RNA interactome capture in Caenorhabditis elegans vhl-1(ok161) mutants: UV-crosslinked versus non-crosslinked oligo(dT) pull-downs (rows 1–191 of 383)

Young adult worms lacking vhl-1, which constitutively stabilise the hypoxia-inducible factor HIF-1, were either UV-irradiated to crosslink proteins to RNA in vivo or left untreated. Polyadenylated RNA and its covalently attached proteins were captured from the lysates with oligo(dT) beads and stringent washes. The RNA was digested, and the proteins were measured by mass spectrometry. Enrichment over the non-crosslinked controls marks proteins that bind mRNA directly.

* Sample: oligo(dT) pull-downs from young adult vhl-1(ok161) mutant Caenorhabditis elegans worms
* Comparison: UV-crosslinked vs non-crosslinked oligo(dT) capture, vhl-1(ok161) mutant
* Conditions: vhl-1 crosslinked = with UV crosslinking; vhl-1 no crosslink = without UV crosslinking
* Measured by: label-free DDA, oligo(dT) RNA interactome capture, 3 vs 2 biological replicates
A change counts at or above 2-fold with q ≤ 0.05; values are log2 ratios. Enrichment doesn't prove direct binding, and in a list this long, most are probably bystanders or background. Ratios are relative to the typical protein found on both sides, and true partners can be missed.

Of 1191 proteins compared, 383 were enriched.

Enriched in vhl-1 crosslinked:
{"Gene": "cst-1", "Protein name": "Serine/threonine-protein kinase cst-1", "Log2 fold change": "+8.3", "Same direction in": "3/3", "q": 0.0005}
{"Gene": "kup-1", "Protein name": "Protein kup-1", "Log2 fold change": "+7.9", "Same direction in": "3/3", "q": 0.0005}
{"Gene": "oma-2", "Protein name": "CCCH-type zinc finger protein oma-2", "Log2 fold change": "+7.2", "Same direction in": "3/3", "q": 0.001}
{"Gene": "CELE_F56C9.6", "Protein name": "LsmAD domain-containing protein", "Log2 fold change": "+7.1", "Same direction in": "3/3", "q": 0.0005}
{"Gene": "egal-1", "Protein name": "Egalitarian protein homolog", "Log2 fold change": "+7.1", "Same direction in": "3/3", "q": 0.0007}
{"Gene": "disl-2", "Protein name": "DIS3-like exonuclease 2", "Log2 fold change": "+6.9", "Same direction in": "3/3", "q": 0.0008}
{"Gene": "mrpl-4", "Protein name": "Large ribosomal subunit protein uL4m", "Log2 fold change": "+6.9", "Same direction in": "3/3", "q": 0.0005}
{"Gene": "rnp-9", "Protein name": "RRM domain-containing protein", "Log2 fold change": "+6.8", "Same direction in": "3/3", "q": 0.01}
{"Gene": "cpb-3", "Protein name": "Cytoplasmic polyadenylation element-binding protein 3", "Log2 fold change": "+6.8", "Same direction in": "3/3", "q": 0.0005}
{"Gene": "puf-8", "Protein name": "PUM-HD domain-containing protein", "Log2 fold change": "+6.5", "Same direction in": "3/3", "q": 0.0006}
{"Gene": "spn-4", "Protein name": "PIP-1", "Log2 fold change": "+6.4", "Same direction in": "3/3", "q": 0.006}
{"Gene": "lep-2", "Protein name": "E3 ubiquitin-protein ligase makorin", "Log2 fold change": "+6.3", "Same direction in": "3/3", "q": 0.0005}
{"Gene": "mex-3", "Protein name": "K Homology domain-containing protein", "Log2 fold change": "+6.3", "Same direction in": "3/3", "q": 0.0008}
{"Gene": "rnp-8", "Protein name": "RRM domain-containing protein", "Log2 fold change": "+6.2", "Same direction in": "3/3", "q": 0.0007}
{"Gene": "CELE_F52G3.1", "Protein name": "BAT2 N-terminal domain-containing protein", "Log2 fold change": "+6.2", "Same direction in": "3/3", "q": 0.001}
{"Gene": "glh-2", "Protein name": "ATP-dependent RNA helicase glh-2", "Log2 fold change": "+6.1", "Same direction in": "3/3", "q": 0.0007}
{"Gene": "fbf-2", "Protein name": "Fem-3 mRNA-binding factor 2", "Log2 fold change": "+6.1", "Same direction in": "3/3", "q": 0.0006}
{"Gene": "mrps-22", "Protein name": "Mitochondrial Ribosomal Protein, Small", "Log2 fold change": "+6.0", "Same direction in": "3/3", "q": 0.0007}
{"Gene": "isy-1", "Protein name": "Protein isy-1", "Log2 fold change": "+5.9", "Same direction in": "3/3", "q": 0.0006}
{"Gene": "znf-598", "Protein name": "RING-type E3 ubiquitin transferase", "Log2 fold change": "+5.9", "Same direction in": "3/3", "q": 0.0006}
{"Gene": "sago-1", "Protein name": "Piwi-like protein", "Log2 fold change": "+5.9", "Same direction in": "3/3", "q": 0.0005}
{"Gene": "ain-2", "Protein name": "ALG-1", "Log2 fold change": "+5.9", "Same direction in": "3/3", "q": 0.0007}
{"Gene": "nhl-2", "Protein name": "B box-type domain-containing protein", "Log2 fold change": "+5.9", "Same direction in": "3/3", "q": 0.0005}
{"Gene": "lin-41", "Protein name": "Protein lin-41", "Log2 fold change": "+5.9", "Same direction in": "3/3", "q": 0.0006}
{"Gene": "mex-1", "Protein name": "C3H1-type domain-containing protein", "Log2 fold change": "+5.8", "Same direction in": "3/3", "q": 0.0006}
{"Gene": "smg-6", "Protein name": "PIN domain-containing protein", "Log2 fold change": "+5.8", "Same direction in": "3/3", "q": 0.0006}
{"Gene": "mrps-11", "Protein name": "Ribosomal protein S11", "Log2 fold change": "+5.7", "Same direction in": "3/3", "q": 0.0006}
{"Gene": "ain-1", "Protein name": "ALG-1 INteracting protein", "Log2 fold change": "+5.6", "Same direction in": "3/3", "q": 0.0007}
{"Gene": "cyn-13", "Protein name": "Peptidyl-prolyl cis-trans isomerase E", "Log2 fold change": "+5.6", "Same direction in": "3/3", "q": 0.0005}
{"Gene": "pqn-39", "Protein name": "PCI domain-containing protein", "Log2 fold change": "+5.6", "Same direction in": "3/3", "q": 0.0005}
{"Gene": "puf-11", "Protein name": "PUM-HD domain-containing protein", "Log2 fold change": "+5.5", "Same direction in": "3/3", "q": 0.0006}
{"Gene": "rnp-1", "Protein name": "RNA-binding protein rnp-1", "Log2 fold change": "+5.5", "Same direction in": "3/3", "q": 0.0006}
{"Gene": "mix-1", "Protein name": "Mitotic chromosome and X-chromosome-associated protein mix-1", "Log2 fold change": "+5.5", "Same direction in": "3/3", "q": 0.002}
{"Gene": "emb-5", "Protein name": "Suppressor of Ty 6 homolog", "Log2 fold change": "+5.5", "Same direction in": "3/3", "q": 0.0006}
{"Gene": "hrpc-1", "Protein name": "RRM domain-containing protein", "Log2 fold change": "+5.4", "Same direction in": "3/3", "q": 0.0005}
{"Gene": "smg-4", "Protein name": "UPF3 domain-containing protein", "Log2 fold change": "+5.4", "Same direction in": "3/3", "q": 0.0006}
{"Gene": "trcs-2", "Protein name": "TRansport of membrane to Cell Surface", "Log2 fold change": "+5.4", "Same direction in": "3/3", "q": 0.001}
{"Gene": "hrpf-1", "Protein name": "RRM domain-containing protein", "Log2 fold change": "+5.4", "Same direction in": "3/3", "q": 0.0005}
{"Gene": "eif-3.j", "Protein name": "Eukaryotic translation initiation factor 3 30 kDa subunit", "Log2 fold change": "+5.3", "Same direction in": "3/3", "q": 0.0005}
{"Gene": "exc-7", "Protein name": "RRM domain-containing protein", "Log2 fold change": "+5.3", "Same direction in": "3/3", "q": 0.0006}
{"Gene": "puf-5", "Protein name": "Pumilio domain-containing protein 5", "Log2 fold change": "+5.3", "Same direction in": "3/3", "q": 0.0007}
{"Gene": "let-630", "Protein name": "Small ribosomal subunit protein mS39", "Log2 fold change": "+5.3", "Same direction in": "3/3", "q": 0.0006}
{"Gene": "mbf-1", "Protein name": "HTH cro/C1-type domain-containing protein", "Log2 fold change": "+5.3", "Same direction in": "3/3", "q": 0.0006}
{"Gene": "fust-1", "Protein name": "RNA-binding protein FUS", "Log2 fold change": "+5.2", "Same direction in": "3/3", "q": 0.0006}
{"Gene": "etr-1", "Protein name": "RRM domain-containing protein", "Log2 fold change": "+5.2", "Same direction in": "3/3", "q": 0.0009}
{"Gene": "gad-1", "Protein name": "Gastrulation defective protein 1", "Log2 fold change": "+5.2", "Same direction in": "3/3", "q": 0.0006}
{"Gene": "pie-1", "Protein name": "Pharynx and intestine in excess protein 1", "Log2 fold change": "+5.2", "Same direction in": "3/3", "q": 0.0007}
{"Gene": "mrps-35", "Protein name": "Small ribosomal subunit protein mS35 mitochondrial conserved domain-containing protein", "Log2 fold change": "+5.1", "Same direction in": "3/3", "q": 0.001}
{"Gene": "CELE_Y53G8AR.9", "Protein name": "C3H1-type domain-containing protein", "Log2 fold change": "+5.1", "Same direction in": "3/3", "q": 0.001}
{"Gene": "zfr-1", "Protein name": "DZF domain-containing protein", "Log2 fold change": "+5.1", "Same direction in": "3/3", "q": 0.0007}
{"Gene": "puf-3", "Protein name": "PUM-HD domain-containing protein", "Log2 fold change": "+5.0", "Same direction in": "3/3", "q": 0.0007}
{"Gene": "rnp-6", "Protein name": "Poly(U)-binding-splicing factor rnp-6", "Log2 fold change": "+5.0", "Same direction in": "3/3", "q": 0.0006}
{"Gene": "oma-1", "Protein name": "CCCH-type zinc finger protein oma-1", "Log2 fold change": "+5.0", "Same direction in": "3/3", "q": 0.002}
{"Gene": "tcer-1", "Protein name": "WW domain-containing protein", "Log2 fold change": "+5.0", "Same direction in": "3/3", "q": 0.002}
{"Gene": "patr-1", "Protein name": "Protein PAT1 homolog 1", "Log2 fold change": "+5.0", "Same direction in": "3/3", "q": 0.0008}
{"Gene": "larp-5", "Protein name": "HTH La-type RNA-binding domain-containing protein", "Log2 fold change": "+5.0", "Same direction in": "3/3", "q": 0.0006}
{"Gene": "CELE_Y92H12BR.2", "Protein name": "Chromatin target of PRMT1 protein C-terminal domain-containing protein", "Log2 fold change": "+4.9", "Same direction in": "3/3", "q": 0.0009}
{"Gene": "mrps-15", "Protein name": "Small ribosomal subunit protein uS15m", "Log2 fold change": "+4.8", "Same direction in": "3/3", "q": 0.003}
{"Gene": "prg-1", "Protein name": "Piwi-like protein", "Log2 fold change": "+4.8", "Same direction in": "3/3", "q": 0.001}
{"Gene": "CELE_Y6D1A.1", "Protein name": "Ribonuclease H", "Log2 fold change": "+4.7", "Same direction in": "3/3", "q": 0.0006}
{"Gene": "CELE_F27C1.6", "Protein name": "Small-subunit processome", "Log2 fold change": "+4.7", "Same direction in": "3/3", "q": 0.0008}
{"Gene": "CELE_F53F8.5", "Protein name": "SAM domain-containing protein", "Log2 fold change": "+4.7", "Same direction in": "3/3", "q": 0.001}
{"Gene": "tag-153", "Protein name": "NOT2/NOT3/NOT5 C-terminal domain-containing protein", "Log2 fold change": "+4.7", "Same direction in": "3/3", "q": 0.004}
{"Gene": "ncl-1", "Protein name": "B-box type zinc finger protein ncl-1", "Log2 fold change": "+4.7", "Same direction in": "3/3", "q": 0.0006}
{"Gene": "ppw-1", "Protein name": "Piwi-like protein", "Log2 fold change": "+4.6", "Same direction in": "3/3", "q": 0.0007}
{"Gene": "plp-1", "Protein name": "Transcriptional activator plp-1", "Log2 fold change": "+4.6", "Same direction in": "3/3", "q": 0.0006}
{"Gene": "hrpa-2", "Protein name": "RRM domain-containing protein", "Log2 fold change": "+4.6", "Same direction in": "3/3", "q": 0.001}
{"Gene": "sao-1", "Protein name": "Suppressor of aph-1", "Log2 fold change": "+4.5", "Same direction in": "3/3", "q": 0.002}
{"Gene": "CELE_K08D12.3", "Protein name": "CCHC-type domain-containing protein", "Log2 fold change": "+4.5", "Same direction in": "3/3", "q": 0.0009}
{"Gene": "CELE_Y75B8A.7", "Protein name": "U3 small nucleolar ribonucleoprotein protein MPP10", "Log2 fold change": "+4.5", "Same direction in": "3/3", "q": 0.0007}
{"Gene": "puf-9", "Protein name": "PUM-HD domain-containing protein", "Log2 fold change": "+4.5", "Same direction in": "3/3", "q": 0.0006}
{"Gene": "drr-2", "Protein name": "RRM domain-containing protein", "Log2 fold change": "+4.5", "Same direction in": "3/3", "q": 0.0007}
{"Gene": "tdp-1", "Protein name": "Tar DNA-binding protein homolog 1", "Log2 fold change": "+4.4", "Same direction in": "3/3", "q": 0.0007}
{"Gene": "CELE_T03D8.6", "Protein name": "Gamma-glutamyltransferase", "Log2 fold change": "+4.4", "Same direction in": "3/3", "q": 0.004}
{"Gene": "hrde-1", "Protein name": "Argonaute protein hrde-1", "Log2 fold change": "+4.4", "Same direction in": "3/3", "q": 0.03}
{"Gene": "ppw-2", "Protein name": "Piwi-like protein", "Log2 fold change": "+4.4", "Same direction in": "3/3", "q": 0.002}
{"Gene": "mex-6", "Protein name": "Zinc finger protein mex-6", "Log2 fold change": "+4.4", "Same direction in": "3/3", "q": 0.0006}
{"Gene": "CELE_T23C6.4", "Protein name": "Caprin-1_dimer domain-containing protein", "Log2 fold change": "+4.4", "Same direction in": "3/3", "q": 0.002}
{"Gene": "rbm-22", "Protein name": "Pre-mRNA-splicing factor RBM22", "Log2 fold change": "+4.4", "Same direction in": "3/3", "q": 0.0006}
{"Gene": "mex-5", "Protein name": "Zinc finger protein mex-5", "Log2 fold change": "+4.4", "Same direction in": "3/3", "q": 0.0008}
{"Gene": "gld-1", "Protein name": "Female germline-specific tumor suppressor gld-1", "Log2 fold change": "+4.3", "Same direction in": "3/3", "q": 0.0006}
{"Gene": "mrps-5", "Protein name": "Small ribosomal subunit protein uS5m", "Log2 fold change": "+4.3", "Same direction in": "3/3", "q": 0.0007}
{"Gene": "nono-1", "Protein name": "RRM domain-containing protein", "Log2 fold change": "+4.3", "Same direction in": "3/3", "q": 0.0006}
{"Gene": "ddx-19", "Protein name": "RNA helicase", "Log2 fold change": "+4.3", "Same direction in": "3/3", "q": 0.0008}
{"Gene": "rpa-1", "Protein name": "Probable replication factor A 73 kDa subunit", "Log2 fold change": "+4.3", "Same direction in": "3/3", "q": 0.0009}
{"Gene": "fubl-2", "Protein name": "K Homology domain-containing protein", "Log2 fold change": "+4.3", "Same direction in": "3/3", "q": 0.0006}
{"Gene": "ergo-1", "Protein name": "Piwi-like protein ergo-1", "Log2 fold change": "+4.3", "Same direction in": "3/3", "q": 0.001}
{"Gene": "nxf-1", "Protein name": "Nuclear RNA export factor 1", "Log2 fold change": "+4.2", "Same direction in": "3/3", "q": 0.0008}
{"Gene": "mma-1", "Protein name": "Leucine-rich PPR motif-containing protein, mitochondrial", "Log2 fold change": "+4.2", "Same direction in": "3/3", "q": 0.0007}
{"Gene": "vbh-1", "Protein name": "RNA helicase", "Log2 fold change": "+4.2", "Same direction in": "3/3", "q": 0.0007}
{"Gene": "mrps-9", "Protein name": "Small ribosomal subunit protein uS9m", "Log2 fold change": "+4.2", "Same direction in": "3/3", "q": 0.002}
{"Gene": "mtss-1", "Protein name": "Single-stranded DNA-binding protein, mitochondrial", "Log2 fold change": "+4.2", "Same direction in": "3/3", "q": 0.0007}
{"Gene": "sut-2", "Protein name": "Zinc finger CCCH domain-containing protein 14", "Log2 fold change": "+4.2", "Same direction in": "3/3", "q": 0.0006}
{"Gene": "alg-1", "Protein name": "Protein argonaute", "Log2 fold change": "+4.1", "Same direction in": "3/3", "q": 0.0007}
{"Gene": "pqn-27", "Protein name": "Prion-like-(Q/N-rich)-domain-bearing protein", "Log2 fold change": "+4.1", "Same direction in": "3/3", "q": 0.0008}
{"Gene": "CELE_F42A10.5", "Protein name": "Protein CDV3 homolog", "Log2 fold change": "+4.1", "Same direction in": "3/3", "q": 0.001}
{"Gene": "tdrd-3", "Protein name": "Survival of motor neuron-related-splicing factor 30", "Log2 fold change": "+4.1", "Same direction in": "3/3", "q": 0.0007}
{"Gene": "rnp-7", "Protein name": "U1 small nuclear ribonucleoprotein 70 kDa", "Log2 fold change": "+4.1", "Same direction in": "3/3", "q": 0.0009}
{"Gene": "cfim-2", "Protein name": "RRM domain-containing protein", "Log2 fold change": "+4.1", "Same direction in": "3/3", "q": 0.0006}
{"Gene": "fubl-1", "Protein name": "K Homology domain-containing protein", "Log2 fold change": "+4.1", "Same direction in": "3/3", "q": 0.0008}
{"Gene": "CELE_F40F8.11", "Protein name": "NADAR domain-containing protein", "Log2 fold change": "+4.1", "Same direction in": "3/3", "q": 0.0006}
{"Gene": "eif-3.G", "Protein name": "Eukaryotic translation initiation factor 3 subunit G", "Log2 fold change": "+4.0", "Same direction in": "3/3", "q": 0.002}
{"Gene": "casc-3", "Protein name": "Protein CASC3", "Log2 fold change": "+4.0", "Same direction in": "3/3", "q": 0.001}
{"Gene": "nos-3", "Protein name": "Nanos-type domain-containing protein", "Log2 fold change": "+4.0", "Same direction in": "3/3", "q": 0.0006}
{"Gene": "rle-1", "Protein name": "Regulation of longevity by E3 ubiquitin-protein ligase", "Log2 fold change": "+4.0", "Same direction in": "3/3", "q": 0.0007}
{"Gene": "sftb-1", "Protein name": "Splicing factor 3B subunit 1 domain-containing protein", "Log2 fold change": "+4.0", "Same direction in": "3/3", "q": 0.001}
{"Gene": "pqn-59", "Protein name": "Prion-like (glutamine/asparagine-rich) domain bearing protein pqn-59", "Log2 fold change": "+4.0", "Same direction in": "3/3", "q": 0.0007}
{"Gene": "melo-1", "Protein name": "RRM domain-containing protein", "Log2 fold change": "+4.0", "Same direction in": "3/3", "q": 0.0007}
{"Gene": "alg-2", "Protein name": "Protein argonaute", "Log2 fold change": "+4.0", "Same direction in": "3/3", "q": 0.0007}
{"Gene": "pgl-1", "Protein name": "Guanyl-specific ribonuclease pgl-1", "Log2 fold change": "+4.0", "Same direction in": "3/3", "q": 0.0006}
{"Gene": "ife-1", "Protein name": "Eukaryotic translation initiation factor 4E-1", "Log2 fold change": "+3.9", "Same direction in": "3/3", "q": 0.001}
{"Gene": "mrps-31", "Protein name": "Small ribosomal subunit protein mS31", "Log2 fold change": "+3.9", "Same direction in": "3/3", "q": 0.003}
{"Gene": "sup-46", "Protein name": "RRM domain-containing protein", "Log2 fold change": "+3.9", "Same direction in": "3/3", "q": 0.0007}
{"Gene": "unc-116", "Protein name": "Kinesin heavy chain", "Log2 fold change": "+3.9", "Same direction in": "3/3", "q": 0.002}
{"Gene": "eif-4a3", "Protein name": "RNA helicase", "Log2 fold change": "+3.9", "Same direction in": "3/3", "q": 0.0007}
{"Gene": "2O16", "Protein name": "2O16", "Log2 fold change": "+3.9", "Same direction in": "3/3", "q": 0.0008}
{"Gene": "ife-3", "Protein name": "Eukaryotic translation initiation factor 4E-3", "Log2 fold change": "+3.9", "Same direction in": "3/3", "q": 0.001}
{"Gene": "CELE_Y61A9LA.10", "Protein name": "Bms1-type G domain-containing protein", "Log2 fold change": "+3.8", "Same direction in": "3/3", "q": 0.007}
{"Gene": "rsd-6", "Protein name": "Tudor domain-containing protein", "Log2 fold change": "+3.8", "Same direction in": "3/3", "q": 0.006}
{"Gene": "szy-20", "Protein name": "SUZ domain-containing protein", "Log2 fold change": "+3.8", "Same direction in": "3/3", "q": 0.0009}

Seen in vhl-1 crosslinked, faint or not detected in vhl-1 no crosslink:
{"Symbol": "ccch-1", "Protein name": "C3H1-type domain-containing protein", "Replicates detected": "3/3"}
{"Symbol": "puf-7/puf-6", "Protein name": "Pumilio domain-containing protein 7", "Replicates detected": "3/3"}
{"Symbol": "mbl-1", "Protein name": "Muscleblind-like protein", "Replicates detected": "3/3"}
{"Symbol": "CELE_R10E4.1", "Protein name": "BTB domain-containing protein", "Replicates detected": "3/3"}
{"Symbol": "CELE_T20G5.9", "Protein name": "Partner of Y14 and mago", "Replicates detected": "3/3"}
{"Symbol": "pqn-70", "Protein name": "Prion-like-(Q/N-rich)-domain-bearing protein", "Replicates detected": "3/3"}
{"Symbol": "rnp-2", "Protein name": "RRM domain-containing protein", "Replicates detected": "3/3"}
{"Symbol": "C49A9.6", "Protein name": "MATH (Meprin-associated Traf homology) domain containing", "Replicates detected": "3/3"}
{"Symbol": "fubl-4", "Protein name": "K Homology domain-containing protein", "Replicates detected": "3/3"}
{"Symbol": "lsm-4", "Protein name": "Probable U6 snRNA-associated Sm-like protein LSm4", "Replicates detected": "3/3"}
{"Symbol": "syf-2", "Protein name": "Pre-mRNA-splicing factor syf-2", "Replicates detected": "3/3"}
{"Symbol": "C24D10.6", "Protein name": "CHCH domain-containing protein", "Replicates detected": "3/3"}
{"Symbol": "CELE_Y66D12A.19", "Protein name": "ArgoN domain-containing protein", "Replicates detected": "3/3"}
{"Symbol": "cfim-1", "Protein name": "Cleavage and polyadenylation specificity factor subunit 5", "Replicates detected": "3/3"}
{"Symbol": "rbmx-2", "Protein name": "RRM domain-containing protein", "Replicates detected": "3/3"}
{"Symbol": "CELE_Y43E12A.2", "Protein name": "3CxxC-type domain-containing protein", "Replicates detected": "3/3"}
{"Symbol": "CELE_T26C11.4", "Protein name": "CCHC-type domain-containing protein", "Replicates detected": "3/3"}
{"Symbol": "ptb-1", "Protein name": "Putative RNA-binding protein PTB-1a", "Replicates detected": "3/3"}
{"Symbol": "ntl-4", "Protein name": "CCR4-NOT transcription complex subunit 4", "Replicates detected": "3/3"}
{"Symbol": "knl-2", "Protein name": "Kinetochore null protein 2", "Replicates detected": "3/3"}
{"Symbol": "C49A9.5", "Protein name": "Uncharacterized protein", "Replicates detected": "3/3"}
{"Symbol": "mfap-1", "Protein name": "Microfibrillar-associated protein 1", "Replicates detected": "3/3"}
{"Symbol": "ife-4", "Protein name": "Eukaryotic translation initiation factor 4E-4", "Replicates detected": "3/3"}
{"Symbol": "sup-12", "Protein name": "RRM domain-containing protein", "Replicates detected": "3/3"}
{"Symbol": "mrps-10", "Protein name": "Small ribosomal subunit protein uS10m", "Replicates detected": "3/3"}
{"Symbol": "mrps-21", "Protein name": "Mitochondrial Ribosomal Protein, Small", "Replicates detected": "3/3"}
{"Symbol": "CELE_W05F2.6", "Protein name": "RRM domain-containing protein", "Replicates detected": "3/3"}
{"Symbol": "gld-3", "Protein name": "Defective in germ line development protein 3", "Replicates detected": "3/3"}
{"Symbol": "cpf-2", "Protein name": "RRM domain-containing protein", "Replicates detected": "3/3"}
{"Symbol": "hpo-32", "Protein name": "Remorin_C domain-containing protein", "Replicates detected": "3/3"}
{"Symbol": "ccch-3", "Protein name": "C3H1-type domain-containing protein", "Replicates detected": "3/3"}
{"Symbol": "cpsf-4", "Protein name": "Cleavage and polyadenylation specificity factor subunit 4", "Replicates detected": "3/3"}
{"Symbol": "CELE_R11H6.5", "Protein name": "DZF domain-containing protein", "Replicates detected": "3/3"}
{"Symbol": "gla-3", "Protein name": "C3H1-type domain-containing protein", "Replicates detected": "3/3"}
{"Symbol": "alkb-8", "Protein name": "Fe2OG dioxygenase domain-containing protein", "Replicates detected": "3/3"}
{"Symbol": "lsm-8", "Protein name": "U6 snRNA-associated Sm-like protein LSm8", "Replicates detected": "3/3"}
{"Symbol": "mec-8", "Protein name": "Mec-8 protein", "Replicates detected": "3/3"}
{"Symbol": "pid-1", "Protein name": "Protein pid-1", "Replicates detected": "3/3"}
{"Symbol": "CELE_F36D3.1", "Protein name": "AUDH_Cupin domain-containing protein", "Replicates detected": "3/3"}
{"Symbol": "5N226", "Protein name": "Alpha-2-macroglobulin RAP C-terminal domain-containing protein", "Replicates detected": "3/3"}
{"Symbol": "mip-1", "Protein name": "HTH OST-type domain-containing protein", "Replicates detected": "3/3"}
{"Symbol": "T09B9.4", "Protein name": "Uncharacterized protein T09B9.4", "Replicates detected": "3/3"}
{"Symbol": "mrps-24", "Protein name": "Small ribosomal subunit protein uS3m", "Replicates detected": "3/3"}
{"Symbol": "C49A9.4", "Protein name": "Cadherin domain-containing protein", "Replicates detected": "3/3"}
{"Symbol": "mrps-16", "Protein name": "Small ribosomal subunit protein bS16m", "Replicates detected": "3/3"}
{"Symbol": "lec-8", "Protein name": "Probable galaptin lec-8", "Replicates detected": "3/3"}
{"Symbol": "unc-85", "Protein name": "Probable histone chaperone asf-1", "Replicates detected": "3/3"}
{"Symbol": "CELE_F58F9.3", "Protein name": "Restriction endonuclease", "Replicates detected": "3/3"}
{"Symbol": "pes-4", "Protein name": "K Homology domain-containing protein", "Replicates detected": "3/3"}
{"Symbol": "mrpl-15", "Protein name": "Large ribosomal subunit protein uL15m", "Replicates detected": "3/3"}
{"Symbol": "mxt-1", "Protein name": "Eukaryotic translation initiation factor 4E-binding protein Mextli homolog", "Replicates detected": "3/3"}
{"Symbol": "CELE_Y54E10A.6", "Protein name": "B3/B4 tRNA-binding domain-containing protein", "Replicates detected": "3/3"}
{"Symbol": "mrpl-30", "Protein name": "39S ribosomal protein L30, mitochondrial", "Replicates detected": "3/3"}
{"Symbol": "retr-1", "Protein name": "Retrotransposon-like protein 1", "Replicates detected": "3/3"}
{"Symbol": "zwl-1", "Protein name": "Protein zwilch homolog", "Replicates detected": "3/3"}
{"Symbol": "swd-2.2", "Protein name": "WD_REPEATS_REGION domain-containing protein", "Replicates detected": "3/3"}
{"Symbol": "znf-622", "Protein name": "C2H2-type domain-containing protein", "Replicates detected": "3/3"}
{"Symbol": "moe-3", "Protein name": "CCCH-type zinc finger protein moe-3", "Replicates detected": "3/3"}
{"Symbol": "mrps-17", "Protein name": "Small ribosomal subunit protein uS17m", "Replicates detected": "3/3"}
{"Symbol": "CELE_Y52B11A.19", "Protein name": "THAP-type domain-containing protein", "Replicates detected": "3/3"}
{"Symbol": "rer-1", "Protein name": "Protein RER1 homolog", "Replicates detected": "3/3"}
{"Symbol": "rexd-1", "Protein name": "Minor tail protein", "Replicates detected": "3/3"}
{"Symbol": "lotr-1", "Protein name": "HTH OST-type domain-containing protein", "Replicates detected": "3/3"}
{"Symbol": "CELE_F33A8.4", "Protein name": "CTCHY-type domain-containing protein", "Replicates detected": "3/3"}
{"Symbol": "pid-4", "Protein name": "Protein pid-4", "Replicates detected": "3/3"}
{"Symbol": "rbm-7", "Protein name": "RRM domain-containing protein", "Replicates detected": "3/3"}
{"Symbol": "riok-1", "Protein name": "Serine/threonine-protein kinase RIO1", "Replicates detected": "3/3"}
{"Symbol": "gstk-1", "Protein name": "Glutathione S-transferase kappa 1", "Replicates detected": "3/3"}
{"Symbol": "CELE_F49D11.10", "Protein name": "WD_REPEATS_REGION domain-containing protein", "Replicates detected": "3/3"}
{"Symbol": "CELE_Y23H5B.5", "Protein name": "U3 small nucleolar RNA-associated protein 15 homolog", "Replicates detected": "3/3"}
{"Symbol": "rbm-42", "Protein name": "RNA-binding protein 42", "Replicates detected": "3/3"}

The enriched proteins are dominated by germline and post-transcriptional regulators: Pumilio/FBF proteins (puf-8, fbf-2, puf-6/7), the KH-domain protein mex-3, the CPEB homologue cpb-3, oma-2, spn-4 and the P-granule helicase glh-2, reflecting the large germline of adult hermaphrodites. Splicing factors (isy-1, syf-2, lsm-4) and mRNA-decay factors (disl-2, smg-6) are also captured. Fold changes are very large because the non-crosslinked controls recover little beyond background.